**Sparus aurata c9 – Complement component C9**

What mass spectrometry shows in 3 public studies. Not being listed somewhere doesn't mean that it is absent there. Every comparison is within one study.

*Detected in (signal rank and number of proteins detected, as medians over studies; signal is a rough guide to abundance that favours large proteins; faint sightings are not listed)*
skin mucus | rank 1100 of 3000 (1 study)
liver | rank 1100 of 1600 (1 study)

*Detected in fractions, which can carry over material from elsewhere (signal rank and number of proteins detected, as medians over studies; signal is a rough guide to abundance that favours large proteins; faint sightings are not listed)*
blood plasma, depleted of abundant proteins (Sparus aurata with Sparicotyle chrysophrii) | rank 8 of 210 (1 study)
blood plasma, depleted of abundant proteins | rank 11 of 210 (1 study)